== SCO5261 – Malate oxidoreductase in Streptomyces coelicolor ==

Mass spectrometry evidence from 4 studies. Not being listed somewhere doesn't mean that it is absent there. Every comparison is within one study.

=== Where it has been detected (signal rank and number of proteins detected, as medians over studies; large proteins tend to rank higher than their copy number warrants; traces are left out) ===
cultured cells  #370 of 1900 (4 studies, 340 to 1000)

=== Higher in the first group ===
mycelium of Streptomyces coelicolor M1152 from batch fermentations vs mycelium of Streptomyces coelicolor M145 from batch fermentations; M1152 vs M145 at 33 h after inoculation: 3.5× (n=3)

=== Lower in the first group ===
mycelium of Streptomyces coelicolor M1152 from batch fermentations; 65 h vs 33 h after inoculation (after vs before phosphate depletion): 1.8× (n=3)
Streptomyces coelicolor colonies grown on SFM agar; strain 2H1A vs wild type: 2× (n=3)
Streptomyces coelicolor colonies grown on SFM agar; strain 2H1I vs wild type: 2.1× (n=3)
Streptomyces coelicolor colonies grown on SFM agar; strain 9H1A vs wild type: 2× (n=3)